CHLRE_13g562850v5 (Uncharacterized protein), Chlamydomonas reinhardtii

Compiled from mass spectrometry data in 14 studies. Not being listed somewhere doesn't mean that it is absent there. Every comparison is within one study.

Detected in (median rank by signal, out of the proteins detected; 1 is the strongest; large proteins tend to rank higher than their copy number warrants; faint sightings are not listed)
- cultured cells — rank 380 of 2600 (11 studies, middle half 310 to 630)

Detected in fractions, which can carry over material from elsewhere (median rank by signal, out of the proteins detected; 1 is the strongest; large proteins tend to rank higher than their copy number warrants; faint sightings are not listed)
- cultured cells, thylakoids — rank 220 of 2200 (1 study)
- cultured cells, membranes — rank 510 of 1800 (1 study)

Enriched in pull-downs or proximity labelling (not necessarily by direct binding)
- uL5c-HA pull-down vs untagged control, both at 25 °C, in anti-HA pull-downs of plastid ribosomes (uL5c-HA) from Chlamydomonas reinhardtii CC-1690 cells vs anti-HA pull-downs from Chlamydomonas reinhardtii CC-1690 cells without HA-tagged protein: quantified only in L5-HA 25C (n=3)